# AaeL_AAEL010361 (Protein RER1) in Aedes aegypti

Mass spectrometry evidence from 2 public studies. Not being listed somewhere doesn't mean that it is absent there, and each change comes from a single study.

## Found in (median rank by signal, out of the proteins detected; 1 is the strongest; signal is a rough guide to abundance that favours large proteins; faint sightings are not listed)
• Aag-2 cells (Aedes aegypti with Chikungunya virus) [rank 450 of 1300 (1 study)]
• Aag-2 cells [rank 550 of 1400 (1 study)]
• midgut [rank 1600 of 2900 (1 study)]